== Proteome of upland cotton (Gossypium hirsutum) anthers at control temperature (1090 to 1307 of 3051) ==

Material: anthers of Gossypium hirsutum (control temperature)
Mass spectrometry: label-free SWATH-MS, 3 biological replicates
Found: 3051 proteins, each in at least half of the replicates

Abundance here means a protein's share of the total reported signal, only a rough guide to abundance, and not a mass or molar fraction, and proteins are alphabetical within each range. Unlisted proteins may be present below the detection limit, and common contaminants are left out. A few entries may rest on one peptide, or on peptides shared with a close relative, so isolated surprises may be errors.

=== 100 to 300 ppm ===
A0A1U8HK36; A0A1U8HTI2; A0A1U8IFW2; A0A1U8ISY3; A0A1U8ITB1; A0A1U8IW63; A0A1U8IXL8; A0A1U8JA90; A0A1U8JB23; A0A1U8KWC8; A0A1U8LJH0; A0A1U8LS48; A0A1U8LTI2; A0A1U8MII5; A0A1U8MT87; A0A1U8N4W6; A0A1U8N8U3; A0A1U8N9X9; A0A1U8NFU0; A0A1U8P7R5; A0A1U8PHD8; A0A1U8PL79; Putative caffeic acid methyltransferase (A4L9I4); Acetyl-coenzyme A carboxylase carboxyl transferase subunit beta, chloroplastic (accD); Caffeic acid O-methyltransferase 1 (COMT1); Lactoylglutathione lyase (D2D330); Elongation factor 1-alpha (EF1A7).
17.6 kDa class I heat shock protein 2-like (LMWHSP6); Universal stress protein PHOS34 (LOC107886024); Delta-1-pyrroline-5-carboxylate dehydrogenase 12A1, mitochondrial (LOC107886127); Chaperone protein ClpC1, chloroplastic (LOC107886209); Uncharacterized protein At4g28440 (LOC107886581); Serpin-ZX (LOC107887018); Importin subunit alpha (LOC107888328); Uridine kinase (LOC107888854); shikimate dehydrogenase (NADP(+)) (LOC107888918); Probable steroid-binding protein 3 (LOC107889815); UDP-glucose 4-epimerase (LOC107890704); Arginine biosynthesis bifunctional protein ArgJ, chloroplastic (LOC107891029); Eukaryotic translation initiation factor 3 subunit C (LOC107891224); 26S proteasome non-ATPase regulatory subunit 7 homolog A (LOC107891564); Altered inheritance of mitochondria protein 32-like (LOC107892129); Serine/threonine protein phosphatase 2A regulatory subunit B''beta (LOC107892744); Cinnamoyl-CoA reductase 1 isoform X2 (LOC107893611); Succinate--CoA ligase [ADP-forming] subunit alpha, mitochondrial (LOC107894049); Protein DNA-DAMAGE INDUCIBLE 1 (LOC107895161); Nascent polypeptide-associated complex subunit alpha-like protein 1 (LOC107896221); T-complex protein 1 subunit alpha (LOC107896765); Malonate--CoA ligase (LOC107897183); Xaa-Pro aminopeptidase (LOC107897525); Stem-specific protein TSJT1 (LOC107897761); Succinate dehydrogenase [ubiquinone] iron-sulfur subunit, mitochondrial (LOC107898491); 60S ribosomal protein L27a-3 (LOC107898656); Katanin p60 ATPase-containing subunit A-like 2 isoform X1 (LOC107899080).
NADPH-dependent aldo-keto reductase, chloroplastic (LOC107899342); V-type proton ATPase subunit G (LOC107899649); Mitochondrial import receptor subunit TOM20 (LOC107899722); Aspartate aminotransferase (LOC107900511); Esterase AGAP003155 (LOC107900757); Uncharacterized protein isoform X1 (LOC107900854); ATP-dependent 6-phosphofructokinase (LOC107901506); Importin-5 (LOC107901999); 40S ribosomal protein S8 (LOC107903432); Carbonic anhydrase (LOC107903740); Fruit protein pKIWI502 (LOC107903742); Dirigent protein (LOC107904173); Xylose isomerase (LOC107904426); Uncharacterized protein (LOC107904508); Phosphoribosylaminoimidazole-succinocarboxamide synthase, chloroplastic (LOC107905071); Xylulose kinase (LOC107905188); Peroxidase (LOC107905464); Cysteine proteinase RD21A (LOC107905599); GDP-L-fucose synthase (LOC107907461); 3-methyl-2-oxobutanoate dehydrogenase (2-methylpropanoyl-transferring) (LOC107907527); Homoserine kinase (LOC107908983); AP complex subunit sigma (LOC107908992); Dihydroorotate dehydrogenase (quinone), mitochondrial (LOC107909020); DUF1421 domain-containing protein (LOC107909294); S-adenosylmethionine synthase (LOC107910600); protein disulfide-isomerase (LOC107910953); LOW QUALITY PROTEIN: developmentally-regulated G-protein 3 (LOC107911653).
aminobutyraldehyde dehydrogenase (LOC107912041); Acyl-coenzyme A oxidase (LOC107912210); Zerumbone synthase (LOC107913198); glutathione transferase (LOC107913663); Proteasome subunit alpha type (LOC107913836); D-2-hydroxyglutarate dehydrogenase (LOC107914279); dolichyl-diphosphooligosaccharide--protein glycotransferase (LOC107915172); Peroxidase (LOC107916305); 60S ribosomal protein L28-1 (LOC107916347); Stomatin-like protein 2, mitochondrial (LOC107916575); Peptide-N4-(N-acetyl-beta- glucosaminyl)asparagine amidase A (LOC107917818); BAHD acyltransferase DCR isoform X1 (LOC107917823); Elongation factor 2 (LOC107919778); 2-oxoadipate dioxygenase/decarboxylase (LOC107919960); DNA damage-inducible protein 1-like (LOC107920379); DUF6817 domain-containing protein (LOC107920535); Ribosome-recycling factor, chloroplastic (LOC107921070); Glycine-rich protein 2 (LOC107922149); Uridine kinase (LOC107922201); THO complex subunit 4D (LOC107922579); Protein TIC 22, chloroplastic (LOC107922621); Bet1-like SNARE 1-1 isoform X2 (LOC107922907); 60S ribosomal protein L8-3 (LOC107922925); Actin-interacting protein 1-2 (LOC107923817); DUF538 domain-containing protein (LOC107924065); Probable ADP-ribosylation factor GTPase-activating protein AGD8 (LOC107924282); Uridine kinase C227.14 isoform X4 (LOC107924369).
Mitochondrial adenine nucleotide transporter ADNT1 (LOC107924466); Monothiol glutaredoxin-S10 (LOC107924743); NAD(P)H dehydrogenase (quinone) (LOC107924906); Probable cinnamyl alcohol dehydrogenase 9 isoform X2 (LOC107925008); L-galactono-1,4-lactone dehydrogenase, mitochondrial (LOC107925893); hydroxymethylglutaryl-CoA lyase (LOC107925923); Nicotinamide-nucleotide adenylyltransferase (LOC107926140); valine--tRNA ligase (LOC107926245); 26S proteasome regulatory subunit RPN13 (LOC107926275); Peptide-methionine (R)-S-oxide reductase (LOC107926360); Heat shock factor-binding protein (LOC107926855); Transcription factor Pur-alpha 1 isoform X2 (LOC107927126); Translationally-controlled tumor protein homolog (LOC107927290); SH3 domain-containing protein 2 isoform X2 (LOC107927999); Glycine-rich RNA-binding protein GRP2A (LOC107928000); 26S proteasome regulatory subunit RPN10 (LOC107928005); Iron-sulfur cluster assembly protein (LOC107928382); Sm-like protein LSM36B (LOC107928430); Proteasome subunit beta (LOC107928600); Eukaryotic translation initiation factor 3 subunit B (LOC107928605); acetyl-CoA carboxytransferase (LOC107929274); Protein transport protein SEC31 homolog B (LOC107929664); Glutamyl-tRNA(Gln) amidotransferase subunit C, chloroplastic/mitochondrial (LOC107929855); 60S acidic ribosomal protein P2A (LOC107931933); dolichyl-diphosphooligosaccharide--protein glycotransferase (LOC107932069); Histone H2A (LOC107932490); Heterogeneous nuclear ribonucleoprotein 1 (LOC107932764).
ATP-dependent zinc metalloprotease FTSH 2, chloroplastic (LOC107933089); Stress-induced-phosphoprotein 1 (LOC107933098); Anthranilate phosphoribosyltransferase (LOC107933382); Dihydrolipoamide acetyltransferase component of pyruvate dehydrogenase complex (LOC107935162); Protein ABA DEFICIENT 4, chloroplastic isoform X1 (LOC107935845); Hydroxymethylglutaryl-CoA synthase (LOC107936427); Tryptophan synthase alpha chain isoform X1 (LOC107936474); Endoplasmin homolog (LOC107938130); 26S proteasome non-ATPase regulatory subunit 2 homolog (LOC107938468); Pinin (LOC107939223); Nuclear cap-binding protein subunit 1 (LOC107939466); Splicing factor 3B subunit 6-like protein (LOC107939473); ATPase family AAA domain-containing protein 3-B (LOC107940259); Gamma carbonic anhydrase 1, mitochondrial (LOC107941183); Probable calcium-binding protein CML27 (LOC107941454); Casein kinase II subunit alpha (LOC107941899); Protein TOC75-3, chloroplastic (LOC107942449); Ubiquitin-like protein 5 (LOC107942500); Probable carboxylesterase 12 (LOC107942661); Sm protein F (LOC107942735); 60S ribosomal protein L13a-4 (LOC107942921); Actin-like (LOC107943635); Villin-3 (LOC107944032); Cell division cycle protein 48 homolog (LOC107944187); Calcineurin B-like protein (LOC107944618); assimilatory sulfite reductase (ferredoxin) (LOC107945202); Cold shock domain-containing protein 3 (LOC107945801).
Cytochrome b5 (LOC107945902); 6-phosphogluconate dehydrogenase, decarboxylating (LOC107947100); phosphoglucomutase (alpha-D-glucose-1,6-bisphosphate-dependent) (LOC107947290); Nicotinate N-methyltransferase 1 (LOC107948130); Translocon-associated protein subunit beta (LOC107948528); ARM repeat superfamily protein (LOC107948756); NADH:quinone reductase (LOC107949140); Small ribosomal subunit protein uS5 (LOC107949806); Chaperone protein dnaJ A6, chloroplastic (LOC107950454); LYR motif-containing protein 4 (LOC107951248); Signal peptidase complex subunit 2 (LOC107951445); Glycine-rich RNA-binding protein GRP1A (LOC107952135); S-(hydroxymethyl)glutathione dehydrogenase (LOC107952741); Mesoderm development candidate 2 (LOC107952773); 5-methyltetrahydropteroyltriglutamate--homocysteine S-methyltransferase (LOC107953125); 60S acidic ribosomal protein P2-1 (LOC107953284); Thioredoxin M3, chloroplastic isoform X3 (LOC107953391); aminobutyraldehyde dehydrogenase (LOC107953542); NADH dehydrogenase [ubiquinone] iron-sulfur protein 7, mitochondrial (LOC107953877); N6-adenosine-methyltransferase non-catalytic subunit MTB (LOC107953938); Heterogeneous nuclear ribonucleoprotein 1 (LOC107954030); dihydropyrimidinase (LOC107954335); glucan endo-1,3-beta-D-glucosidase (LOC107955062); Mitochondrial outer membrane protein porin of 34 kDa (LOC107955544); aldehyde dehydrogenase (NAD(+)) (LOC107955587); Serine/threonine-protein phosphatase 4 regulatory subunit 2 isoform X1 (LOC107955772); Lipase (LOC107956749).
Protein BLISTER isoform X2 (LOC107957074); Methionine adenosyltransferase 2 subunit beta-like (LOC107957253); Chorismate synthase (LOC107957386); S12 (LOC107957395); Calcineurin subunit B isoform X2 (LOC107957518); COP9 signalosome complex subunit 4 (LOC107957569); Lactoylglutathione lyase (LOC107957651); AP-4 complex subunit mu (LOC107957817); Mitochondrial outer membrane protein porin 2 (LOC107957914); Cysteine proteinase RD21A (LOC107958148); RNA helicase (LOC107958403); HMA domain-containing protein (LOC107958585); 17.3 kDa class II heat shock protein (LOC107958855); Nucleoid-associated protein At2g24020, chloroplastic (LOC107958943); protein disulfide-isomerase (LOC107959036); Dual specificity protein phosphatase 4 (LOC107959510); Uncharacterized protein (LOC107959519); 2-methylene-furan-3-one reductase-like (LOC107959846); Gamma-soluble NSF attachment protein (LOC107960131); 20 kDa chaperonin, chloroplastic isoform X1 (LOC107961637); Cullin-associated NEDD8-dissociated protein 1 (LOC107961951); Tryptophan synthase (LOC107961973); Profilin (LOC107962708); GMP synthase [glutamine-hydrolyzing] (LOC107963780); Heat shock 70 kDa protein 4 (LOC121218583); Non-specific lipid-transfer protein (LTP); DNA-damage-repair/toleration protein DRT100-like precursor (PGIPL).
Transaldolase (Q7XAS4); UTP--glucose-1-phosphate uridylyltransferase (UGPase).